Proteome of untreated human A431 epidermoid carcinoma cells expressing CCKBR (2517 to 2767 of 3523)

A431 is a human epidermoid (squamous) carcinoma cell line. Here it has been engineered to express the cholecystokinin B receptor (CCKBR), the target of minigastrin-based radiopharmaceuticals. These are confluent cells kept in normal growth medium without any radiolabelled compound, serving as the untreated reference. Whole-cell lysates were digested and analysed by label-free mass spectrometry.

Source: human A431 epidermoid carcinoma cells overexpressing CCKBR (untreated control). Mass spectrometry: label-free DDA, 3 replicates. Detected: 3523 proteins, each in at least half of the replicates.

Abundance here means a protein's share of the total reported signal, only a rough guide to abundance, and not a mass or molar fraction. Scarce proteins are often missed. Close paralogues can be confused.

- SREK1, Splicing regulatory glutamine/lysine-rich protein 1; 18 ppm
- SRPRB, Signal recognition particle receptor subunit beta; 18 ppm
- PDZD11, PDZ domain-containing protein 11; 18 ppm
- NOL7, U3 small nucleolar RNA-associated protein NOL7; 18 ppm
- MAST4, Microtubule-associated serine/threonine-protein kinase 4; 18 ppm, seen in 2 of 3
- MAVS, Mitochondrial antiviral-signaling protein; 18 ppm
- DIMT1, Dimethyladenosine transferase; 18 ppm
- KIAA1671, Uncharacterized protein KIAA1671; 18 ppm
- IFT25, Intraflagellar transport protein 25 homolog; 18 ppm
- HELLS, Lymphoid-specific helicase; 18 ppm
- NT5C, 5'(3')-deoxyribonucleotidase, cytosolic type; 18 ppm
- POLR2D, DNA-directed RNA polymerase II subunit RPB4; 18 ppm
- PRXL2A, Peroxiredoxin-like 2A; 18 ppm
- NPEPL1, Probable aminopeptidase NPEPL1; 18 ppm
- MRPL27, Large ribosomal subunit protein bL27m; 18 ppm
- KLC2, Kinesin light chain 2; 17 ppm
- AQR, RNA helicase aquarius; 17 ppm
- IRF2BP2, Interferon regulatory factor 2-binding protein 2; 17 ppm
- AP2S1, AP-2 complex subunit sigma; 17 ppm
- POLDIP2, Polymerase delta-interacting protein 2; 17 ppm
- CUL1, Cullin-1; 17 ppm
- SYNE2, Nesprin-2; 17 ppm, seen in 2 of 3
- RAB8A, Ras-related protein Rab-8A; 17 ppm
- COQ6, Ubiquinone biosynthesis monooxygenase COQ6, mitochondrial; 17 ppm
- NECAP2, Adaptin ear-binding coat-associated protein 2; 17 ppm
- HGH1, Protein HGH1 homolog; 17 ppm
- NAA25, N-alpha-acetyltransferase 25, NatB auxiliary subunit; 17 ppm
- MICALL1, MICAL-like protein 1; 17 ppm
- MRPS16, Small ribosomal subunit protein bS16m; 17 ppm
- RAP2C, Ras-related protein Rap-2c; 17 ppm
- GLUL, Glutamine synthetase; 17 ppm
- RIOK1, Serine/threonine-protein kinase RIO1; 17 ppm
- LRRC1, Leucine-rich repeat-containing protein 1; 17 ppm
- MRPL24, Large ribosomal subunit protein uL24m; 17 ppm
- IMP3, U3 small nucleolar ribonucleoprotein protein IMP3; 17 ppm
- GOLGA4, Golgin subfamily A member 4; 17 ppm
- FAM107B, Protein FAM107B; 17 ppm
- PUDP, Pseudouridine-5'-phosphatase; 17 ppm
- EXOSC1, Exosome complex component CSL4; 17 ppm
- PHAX, Phosphorylated adapter RNA export protein; 17 ppm
- SMARCE1, SWI/SNF-related matrix-associated actin-dependent regulator of chromatin subfamily E member 1; 17 ppm
- AACS, Acetoacetyl-CoA synthetase; 17 ppm
- OASL, 2'-5'-oligoadenylate synthase-like protein; 17 ppm
- POMP, Proteasome maturation protein; 17 ppm
- ARFGAP1, ADP-ribosylation factor GTPase-activating protein 1; 17 ppm
- DPF2, Zinc finger protein ubi-d4; 17 ppm
- HSPA2, Heat shock-related 70 kDa protein 2; 17 ppm
- CNOT3, CCR4-NOT transcription complex subunit 3; 17 ppm
- DHX8, ATP-dependent RNA helicase DHX8; 17 ppm
- COIL, Coilin; 17 ppm
- SARG, Specifically androgen-regulated gene protein; 17 ppm
- STAU2, Double-stranded RNA-binding protein Staufen homolog 2; 17 ppm
- PPM1A, Protein phosphatase 1A; 17 ppm
- CTSC, Dipeptidyl peptidase 1; 17 ppm
- LSM1, U6 snRNA-associated Sm-like protein LSm1; 17 ppm
- LAMC2, Laminin subunit gamma-2; 17 ppm
- DCXR, L-xylulose reductase; 17 ppm
- PPP3R1, Calcineurin subunit B type 1; 17 ppm
- C11orf68, UPF0696 protein C11orf68; 17 ppm
- NAPG, Gamma-soluble NSF attachment protein; 17 ppm
- L2HGDH, L-2-hydroxyglutarate dehydrogenase, mitochondrial; 16 ppm
- VPS4A, Vacuolar protein sorting-associated protein 4A; 16 ppm
- MRPS15, Small ribosomal subunit protein uS15m; 16 ppm
- TANC1, Protein TANC1; 16 ppm
- EXOC7, Exocyst complex component 7; 16 ppm
- PAK1IP1, p21-activated protein kinase-interacting protein 1; 16 ppm
- IKBKG, NF-kappa-B essential modulator; 16 ppm
- NIPSNAP3A, Protein NipSnap homolog 3A; 16 ppm
- WNK1, Serine/threonine-protein kinase WNK1; 16 ppm
- TRIM56, E3 ubiquitin-protein ligase TRIM56; 16 ppm
- ACSF3, Malonate--CoA ligase ACSF3, mitochondrial; 16 ppm
- MORF4L1, Mortality factor 4-like protein 1; 16 ppm
- ECSIT, Evolutionarily conserved signaling intermediate in Toll pathway, mitochondrial; 16 ppm
- QTRT2, Queuine tRNA-ribosyltransferase accessory subunit 2; 16 ppm
- DHPS, Deoxyhypusine synthase; 16 ppm
- LYN, Tyrosine-protein kinase Lyn; 16 ppm
- ACTR5, Actin-related protein 5; 16 ppm, seen in 2 of 3
- ATP6V1D, V-type proton ATPase subunit D; 16 ppm
- IFIT5, Interferon-induced protein with tetratricopeptide repeats 5; 16 ppm
- DCAF13, DDB1- and CUL4-associated factor 13; 16 ppm
- TMA16, Translation machinery-associated protein 16; 16 ppm
- MARK2, Serine/threonine-protein kinase MARK2; 16 ppm
- SPCS3, Signal peptidase complex subunit 3; 16 ppm
- POLR2G, DNA-directed RNA polymerase II subunit RPB7; 16 ppm
- NUDCD3, NudC domain-containing protein 3; 16 ppm
- TAOK3, Serine/threonine-protein kinase TAO3; 16 ppm
- IDI1, Isopentenyl-diphosphate Delta-isomerase 1; 16 ppm
- GMPR2, GMP reductase 2; 16 ppm
- FANCI, Fanconi anemia group I protein; 16 ppm
- SPAG1, Sperm-associated antigen 1; 16 ppm
- ANAPC1, Anaphase-promoting complex subunit 1; 16 ppm
- LAMB3, Laminin subunit beta-3; 16 ppm
- SNTB2, Beta-2-syntrophin; 16 ppm
- USP9X/USP9Y, Ubiquitin carboxyl-terminal hydrolase 9X; 16 ppm
- FAM83H, Protein FAM83H; 16 ppm
- ARL2BP, ADP-ribosylation factor-like protein 2-binding protein; 16 ppm
- USP24, Ubiquitin carboxyl-terminal hydrolase 24; 16 ppm
- PTRH2, Peptidyl-tRNA hydrolase 2, mitochondrial; 16 ppm
- NT5C3A, Cytosolic 5'-nucleotidase 3A; 16 ppm
- IFIT2, Interferon-induced protein with tetratricopeptide repeats 2; 16 ppm
- HACD3, Very-long-chain (3R)-3-hydroxyacyl-CoA dehydratase 3; 16 ppm
- TPP1, Tripeptidyl-peptidase 1; 16 ppm
- MBD3, Methyl-CpG-binding domain protein 3; 16 ppm
- SLC25A10, Mitochondrial dicarboxylate carrier; 16 ppm
- MIDEAS, Mitotic deacetylase-associated SANT domain protein; 16 ppm
- PDS5B, Sister chromatid cohesion protein PDS5 homolog B; 16 ppm
- CKS1B, Cyclin-dependent kinases regulatory subunit 1; 16 ppm
- RBM42, RNA-binding protein 42; 16 ppm
- GNB1L, Guanine nucleotide-binding protein subunit beta-like protein 1; 16 ppm
- CDK6, Cyclin-dependent kinase 6; 16 ppm
- MKI67, Proliferation marker protein Ki-67; 16 ppm
- INTS3, Integrator complex subunit 3; 16 ppm
- RBBP6, E3 ubiquitin-protein ligase RBBP6; 16 ppm
- SDAD1, Protein SDA1 homolog; 16 ppm
- CDK9, Cyclin-dependent kinase 9; 15 ppm
- AAK1, AP2-associated protein kinase 1; 15 ppm
- PRC1, Protein regulator of cytokinesis 1; 15 ppm
- DNTTIP1, Deoxynucleotidyltransferase terminal-interacting protein 1; 15 ppm
- TBC1D10B, TBC1 domain family member 10B; 15 ppm
- GPN1, GPN-loop GTPase 1; 15 ppm
- GBE1, 1,4-alpha-glucan-branching enzyme; 15 ppm
- GTF2H1, General transcription factor IIH subunit 1; 15 ppm
- HTRA2, Serine protease HTRA2, mitochondrial; 15 ppm
- CASP3, Caspase-3; 15 ppm
- TUBGCP2, Gamma-tubulin complex component 2; 15 ppm
- CCDC12, Coiled-coil domain-containing protein 12; 15 ppm
- PCCA, Propionyl-CoA carboxylase alpha chain, mitochondrial; 15 ppm
- FBXO7, F-box only protein 7; 15 ppm
- IFITM3, Interferon-induced transmembrane protein 3; 15 ppm
- POLR1E, DNA-directed RNA polymerase I subunit RPA49; 15 ppm
- FTO, Alpha-ketoglutarate-dependent dioxygenase FTO; 15 ppm
- RBMXL1, RNA binding motif protein, X-linked-like-1; 15 ppm
- NME7, Nucleoside diphosphate kinase homolog 7; 15 ppm, seen in 2 of 3
- DPCD, Protein DPCD; 15 ppm
- SEC61G, Protein transport protein Sec61 subunit gamma; 15 ppm
- LAMTOR2, Ragulator complex protein LAMTOR2; 15 ppm
- RSRC2, Arginine/serine-rich coiled-coil protein 2; 15 ppm
- PTPN2, Tyrosine-protein phosphatase non-receptor type 2; 15 ppm
- QDPR, Dihydropteridine reductase; 15 ppm
- TBC1D5, TBC1 domain family member 5; 15 ppm
- GNA11, Guanine nucleotide-binding protein subunit alpha-11; 15 ppm
- COPG2, Coatomer subunit gamma-2; 15 ppm
- CPSF4, Cleavage and polyadenylation specificity factor subunit 4; 15 ppm
- GPATCH8, G patch domain-containing protein 8; 15 ppm
- RABGGTB, Geranylgeranyl transferase type-2 subunit beta; 15 ppm
- NUDT4, Diphosphoinositol polyphosphate phosphohydrolase 2; 15 ppm
- MCU, Calcium uniporter protein, mitochondrial; 15 ppm
- POLR1B, DNA-directed RNA polymerase I subunit RPA2; 15 ppm
- MRPL58, Large ribosomal subunit protein mL62; 15 ppm
- MTHFS, 5-formyltetrahydrofolate cyclo-ligase; 15 ppm
- FKBP5, Peptidyl-prolyl cis-trans isomerase FKBP5; 15 ppm
- CISD2, CDGSH iron-sulfur domain-containing protein 2; 15 ppm
- DIP2B, Disco-interacting protein 2 homolog B; 15 ppm
- PISD, Phosphatidylserine decarboxylase proenzyme, mitochondrial; 15 ppm
- SVIL, Supervillin; 14 ppm
- GEMIN8, Gem-associated protein 8; 14 ppm
- SMAD3/SMAD9, Mothers against decapentaplegic homolog 3; 14 ppm
- PLEKHF1, Pleckstrin homology domain-containing family F member 1; 14 ppm
- SENP3, Sentrin-specific protease 3; 14 ppm
- MOGS, Mannosyl-oligosaccharide glucosidase; 14 ppm
- FXR2, RNA-binding protein FXR2; 14 ppm
- HPDL, 4-hydroxyphenylpyruvate dioxygenase-like protein; 14 ppm
- RWDD1, RWD domain-containing protein 1; 14 ppm
- GEMIN7, Gem-associated protein 7; 14 ppm
- OGFOD1, Prolyl 3-hydroxylase OGFOD1; 14 ppm, seen in 2 of 3
- RBM27, RNA-binding protein 27; 14 ppm
- HIKESHI, Protein Hikeshi; 14 ppm
- CHMP1B, Charged multivesicular body protein 1b; 14 ppm
- YES1, Tyrosine-protein kinase Yes; 14 ppm
- FLYWCH2, FLYWCH family member 2; 14 ppm
- AKAP13, A-kinase anchor protein 13; 14 ppm
- PTP4A1, Protein tyrosine phosphatase type IVA 1; 14 ppm
- SEC11A, Signal peptidase complex catalytic subunit SEC11A; 14 ppm
- RNF114, E3 ubiquitin-protein ligase RNF114; 14 ppm
- MVK, Mevalonate kinase; 14 ppm
- CFAP36, Cilia- and flagella-associated protein 36; 14 ppm
- BCKDHB, 2-oxoisovalerate dehydrogenase subunit beta, mitochondrial; 14 ppm
- PFKFB3, 6-phosphofructo-2-kinase/fructose-2,6-bisphosphatase 3; 14 ppm
- FMNL2, Formin-like protein 2; 14 ppm
- PPWD1, Peptidylprolyl isomerase domain and WD repeat-containing protein 1; 14 ppm
- STT3A, Dolichyl-diphosphooligosaccharide--protein glycosyltransferase subunit STT3A; 14 ppm
- WDR46, WD repeat-containing protein 46; 14 ppm
- KIFC1, Kinesin-like protein KIFC1; 14 ppm
- MCRIP2, MAPK regulated corepressor interacting protein 2; 14 ppm
- C8orf33, UPF0488 protein C8orf33; 14 ppm
- MAIP1, m-AAA protease-interacting protein 1, mitochondrial; 14 ppm
- WDR70, WD repeat-containing protein 70; 14 ppm
- KDM3B, Lysine-specific demethylase 3B; 14 ppm
- NDUFA2, NADH dehydrogenase [ubiquinone] 1 alpha subcomplex subunit 2; 14 ppm
- RANBP10, Ran-binding protein 10; 14 ppm
- UBE2T, Ubiquitin-conjugating enzyme E2 T; 14 ppm
- CHAF1A, Chromatin assembly factor 1 subunit A; 14 ppm
- ADGRE5, Adhesion G protein-coupled receptor E5; 14 ppm
- THOC7, THO complex subunit 7; 14 ppm
- C12orf57, Protein C10; 14 ppm
- TYMS, Thymidylate synthase; 14 ppm
- KCTD5, BTB/POZ domain-containing protein KCTD5; 14 ppm
- PTPN12, Tyrosine-protein phosphatase non-receptor type 12; 14 ppm
- GMPPA, Mannose-1-phosphate guanylyltransferase regulatory subunit alpha; 14 ppm
- FAM169A, Soluble lamin-associated protein of 75 kDa; 14 ppm
- PSME4, Proteasome activator complex subunit 4; 14 ppm
- CCNH, Cyclin-H; 14 ppm
- PDPR, Pyruvate dehydrogenase phosphatase regulatory subunit, mitochondrial; 14 ppm
- GTPBP3, 5-taurinomethyluridine-[tRNA] synthase subunit GTPB3, mitochondrial; 14 ppm
- DNAJC5, DnaJ homolog subfamily C member 5; 14 ppm
- ARHGEF2, Rho guanine nucleotide exchange factor 2; 14 ppm
- NELFCD, Negative elongation factor C/D; 14 ppm
- NENF, Neudesin; 13 ppm
- MBD2, Methyl-CpG-binding domain protein 2; 13 ppm
- IPO11, Importin-11; 13 ppm
- SPAG7, Sperm-associated antigen 7; 13 ppm
- HDDC2, 5'-deoxynucleotidase HDDC2; 13 ppm
- TMEM43, Transmembrane protein 43; 13 ppm
- GTF3C5, General transcription factor 3C polypeptide 5; 13 ppm, seen in 2 of 3
- AP1S1, AP-1 complex subunit sigma-1A; 13 ppm
- PDE12, 2',5'-phosphodiesterase 12; 13 ppm
- QRSL1, Glutamyl-tRNA(Gln) amidotransferase subunit A, mitochondrial; 13 ppm
- WDHD1, WD repeat and HMG-box DNA-binding protein 1; 13 ppm
- PRKACA/PRKACB, cAMP-dependent protein kinase catalytic subunit alpha; 13 ppm
- GLA, Alpha-galactosidase A; 13 ppm
- GTPBP6, Putative GTP-binding protein 6; 13 ppm
- NDC80, Kinetochore protein NDC80 homolog; 13 ppm
- REPS1, RalBP1-associated Eps domain-containing protein 1; 13 ppm
- PATJ, InaD-like protein; 13 ppm
- WDR75, WD repeat-containing protein 75; 13 ppm
- SCAF8, SR-related and CTD-associated factor 8; 13 ppm
- HSF1, Heat shock factor protein 1; 13 ppm
- ARL6, ADP-ribosylation factor-like protein 6; 13 ppm
- SLC25A12, Electrogenic aspartate/glutamate antiporter SLC25A12, mitochondrial; 13 ppm
- TSTD1, Thiosulfate:glutathione sulfurtransferase; 13 ppm
- MPRIP, Myosin phosphatase Rho-interacting protein; 13 ppm
- SEC14L2, SEC14-like protein 2; 13 ppm
- MRPL34, Large ribosomal subunit protein bL34m; 13 ppm
- ZPR1, Zinc finger protein ZPR1; 13 ppm
- ISY1, Pre-mRNA-splicing factor ISY1 homolog; 13 ppm
- SURF6, Surfeit locus protein 6; 13 ppm
- VPS13C, Intermembrane lipid transfer protein VPS13C; 13 ppm
- TOM1, Target of Myb1 membrane trafficking protein; 13 ppm
- ANKRD17, Ankyrin repeat domain-containing protein 17; 13 ppm
- LRATD2, Protein LRATD2; 13 ppm
- GRN, Progranulin; 13 ppm
- BUD23, 18S rRNA (guanine-N(7))-methyltransferase; 13 ppm
- KCMF1, E3 ubiquitin-protein ligase KCMF1; 13 ppm
- BTAF1, TATA-binding protein-associated factor 172; 13 ppm
- NDUFA13, NADH dehydrogenase [ubiquinone] 1 alpha subcomplex subunit 13; 13 ppm
- RAB3GAP2, Rab3 GTPase-activating protein non-catalytic subunit; 13 ppm
- RIN1, Ras and Rab interactor 1; 13 ppm
- UQCC1, Ubiquinol-cytochrome c reductase complex assembly factor 1; 13 ppm
- CCZ1/CCZ1B, Vacuolar fusion protein CCZ1 homolog; 13 ppm, seen in 2 of 3
- LRSAM1, E3 ubiquitin-protein ligase LRSAM1; 13 ppm
- BRD2, Bromodomain-containing protein 2; 13 ppm